# Transcriptional regulator CRZ1 (CRZ1), Saccharomyces cerevisiae [P53968]

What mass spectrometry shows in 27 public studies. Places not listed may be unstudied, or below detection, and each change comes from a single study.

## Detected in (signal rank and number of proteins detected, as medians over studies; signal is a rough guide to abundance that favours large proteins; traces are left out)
colonies — no. 1600 of 2500 (1 study)
cultured cells — no. 2200 of 3800 (18 studies, middle half 1900 to 2500)

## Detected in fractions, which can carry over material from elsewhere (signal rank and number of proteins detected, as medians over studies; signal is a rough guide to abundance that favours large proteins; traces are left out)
cultured cells, chromatin — no. 540 of 4300 (2 studies, 510 to 570)

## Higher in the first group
haploid Saccharomyces cerevisiae cells grown in SCD medium | prior heat shock vs no heat shock, 1 h glucose starvation | 1.8x (n=4)

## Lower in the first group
chromatin fraction of alpha-factor G1-arrested Saccharomyces cerevisiae cells | Zeocin vs untreated, in wild-type cells | 2.6x (n=3)
Saccharomyces cerevisiae cells | 42 °C for 60 min vs 25 °C, wild type | quantified only in WT pellet 25C (n=3)

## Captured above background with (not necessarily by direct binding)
streptavidin pull-downs from Saccharomyces cerevisiae cells overexpressing Pex3 under the TEF1 promoter, grown in YPAD with biotin | Pex3-TurboID pull-down vs control without TurboID, both with 100 µM biotin for 3 h | quantified only in Pex3-TurboID (n=3)
streptavidin pull-downs from biotin-labelled Saccharomyces cerevisiae cells treated with rapamycin (200 ng/ml, 30 min) | TurboID-V5-Rts3 vs TurboID-V5-Envy | quantified only in TurboID-Rts3 (n=3)
streptavidin pull-downs from biotin-labelled Saccharomyces cerevisiae cells treated with rapamycin (200 ng/ml, 30 min) | TurboID-V5-Rts3 vs NLS-TurboID-V5-Envy | 2.1x (n=3)

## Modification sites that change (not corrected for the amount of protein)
S2 phosphorylation (P53968): Saccharomyces cerevisiae wild-type cells grown in synthetic dextrose complete medium | nitrogen starvation vs exponential growth, wild type | 1.9x lower (n=6)
S385 phosphorylation (P53968): Saccharomyces cerevisiae BY4741 cells | starvation vs exponential growth | 3.1x lower (n=2)
S409 phosphorylation (P53968): Saccharomyces cerevisiae cells grown in synthetic dextrose complete medium | rapamycin for 1 h vs untreated, in npr1 deletion cells | 1.5x higher (n=3)
S409 phosphorylation (P53968): Saccharomyces cerevisiae wild-type cells grown in synthetic dextrose complete medium | nitrogen starvation vs exponential growth, wild type | 1.8x higher (n=6)
S410 phosphorylation (P53968): W303 Saccharomyces cerevisiae cells synchronized in G1 with alpha factor and released | nocodazole mitotic arrest (90 min) vs early S-phase (30 min) after release from G1 | 1.3x higher (n=3)
S419 phosphorylation (P53968): Saccharomyces cerevisiae cells grown in synthetic dextrose complete medium | rapamycin for 1 h vs untreated, in npr1 deletion cells | 5x higher (n=3)
S419 phosphorylation (P53968): Saccharomyces cerevisiae wild-type cells grown in synthetic dextrose complete medium | nitrogen starvation vs exponential growth, wild type | 2.8x higher (n=6)
S427 phosphorylation (P53968): Saccharomyces cerevisiae wild-type cells grown in synthetic dextrose complete medium | nitrogen starvation vs exponential growth, wild type | 1.8x lower (n=6)
S427 phosphorylation (P53968): Saccharomyces cerevisiae BY4741 cells | starvation vs exponential growth | 6.3x higher (n=2)
S429 phosphorylation (P53968): Saccharomyces cerevisiae wild-type cells grown in synthetic dextrose complete medium | nitrogen starvation vs exponential growth, wild type | 3.4x lower (n=6)
T159 phosphorylation (P53968): Saccharomyces cerevisiae BY4741 cells | starvation vs exponential growth | 3.5x lower (n=2)
T352 phosphorylation (P53968): Saccharomyces cerevisiae wild-type cells grown in synthetic dextrose complete medium | nitrogen starvation vs exponential growth, wild type | 1.8x lower (n=6)
T509 phosphorylation (P53968): Saccharomyces cerevisiae cells grown in synthetic dextrose complete medium | rapamycin for 1 h vs untreated, in npr1 deletion cells | 1.6x higher (n=3)